**Pseudomonas putida PP_4911 – ABC-type transport auxiliary lipoprotein component domain-containing protein**

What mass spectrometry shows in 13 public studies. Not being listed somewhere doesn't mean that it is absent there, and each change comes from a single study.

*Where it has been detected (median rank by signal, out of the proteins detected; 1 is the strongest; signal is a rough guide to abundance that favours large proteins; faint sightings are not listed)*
- cultured cells — #890 of 1900 (13 studies, middle half 750 to 1200)

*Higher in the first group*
- gacA deletion vs parent strain [engineered Pseudomonas putida KT2440 strain 2162 cells]: 1.6x (n=4)

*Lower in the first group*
- acetate vs glucose as carbon source [Pseudomonas putida KT2440 wild-type strain cultures]: 2.1x (n=3)
- 24 h vs 8 h in tubes [Pseudomonas putida KT2440 engineered strain 2595]: 1.7x (n=3)
- CRISPRi of PP_0812, PP_0815 vs control strain [Pseudomonas putida KT2440 isoprenol-producing CRISPRi strains]: 6.8x (n=3)
- CRISPRi of PP_0812, PP_1769 vs control strain [Pseudomonas putida KT2440 isoprenol-producing CRISPRi strains]: 3.6x (n=3)
- CRISPRi of PP_0812, PP_4189 vs control strain [Pseudomonas putida KT2440 isoprenol-producing CRISPRi strains]: 2.9x (n=3)
- CRISPRi of PP_0813, PP_0814, PP_1769 vs control strain [Pseudomonas putida KT2440 isoprenol-producing CRISPRi strains]: 3.2x (n=3)
- CRISPRi of PP_0813, PP_0814 vs control strain [Pseudomonas putida KT2440 isoprenol-producing CRISPRi strains]: 3.9x (n=3)
- CRISPRi PP_0368+PP_0437 vs control strain [Pseudomonas putida KT2440 CRISPRi strains engineered for isoprenol production]: 2.1x (n=3)
- CRISPRi PP_0368+PP_0528+PP_0812 vs control strain [Pseudomonas putida KT2440 CRISPRi strains engineered for isoprenol production]: 3.6x (n=3)
- CRISPRi PP_0368+PP_0751+PP_0812+PP_0815 vs control strain [Pseudomonas putida KT2440 CRISPRi strains engineered for isoprenol production]: 3.7x (n=3)
- CRISPRi PP_0368+PP_0751+PP_0812 vs control strain [Pseudomonas putida KT2440 CRISPRi strains engineered for isoprenol production]: 2.4x (n=3); this study has 15 more such comparisons